**MBG8.21 (AT5g54940/MBG8_21), Arabidopsis thaliana [Q9FFT6]**

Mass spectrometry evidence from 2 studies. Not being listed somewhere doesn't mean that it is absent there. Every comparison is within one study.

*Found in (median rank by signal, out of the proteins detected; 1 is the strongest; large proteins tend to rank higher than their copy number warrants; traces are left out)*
- seedling  #2500 of 4500 (2 studies, 1400 to 3600)

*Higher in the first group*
- heat acclimation (37 °C, 4.5 h) vs control 22 °C, wild type, in wild-type Arabidopsis thaliana seedlings: 2.5-fold (n=3)
- heat acclimation (37 °C, 4.5 h) vs control 22 °C, rof1 rof2 double mutant, in rof1 rof2 double mutant Arabidopsis thaliana seedlings: 3.4-fold (n=3)